# C4B63_46g27, AAA+ ATPase domain-containing protein, Trypanosoma cruzi

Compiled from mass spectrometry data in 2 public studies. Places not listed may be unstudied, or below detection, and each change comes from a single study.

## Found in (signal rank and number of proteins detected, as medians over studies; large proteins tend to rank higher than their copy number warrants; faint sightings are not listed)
- trypomastigotes	no. 1600 of 2300 (1 study)
- cultured cells	no. 2100 of 3200 (1 study)

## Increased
- metacyclic trypomastigotes vs epimastigotes — Trypanosoma cruzi Sylvio X10 metacyclic trypomastigotes purified from culture vs Trypanosoma cruzi Sylvio X10 epimastigotes from axenic culture — 2.3x (n=4)
- cell-derived trypomastigotes vs epimastigotes — Trypanosoma cruzi Sylvio X10 cell culture-derived trypomastigotes from infected H9-C2 cardiomyocyte cultures vs Trypanosoma cruzi Sylvio X10 epimastigotes from axenic culture — 1.9x (n=4)